## mmab, Corrinoid adenosyltransferase MMAB, Danio rerio [A2BGN0]

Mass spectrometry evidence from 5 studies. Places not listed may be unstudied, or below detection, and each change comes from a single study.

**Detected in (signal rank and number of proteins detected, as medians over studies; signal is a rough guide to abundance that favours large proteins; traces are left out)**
embryo  no. 1500 of 3800 (1 study)
PAC2 cells  no. 2800 of 6400 (1 study)
atrium  no. 2600 of 5300 (1 study)
ventricle  no. 2600 of 5000 (1 study)
sperm  no. 2700 of 4700 (1 study)
larval trunk  no. 3800 of 6800 (1 study)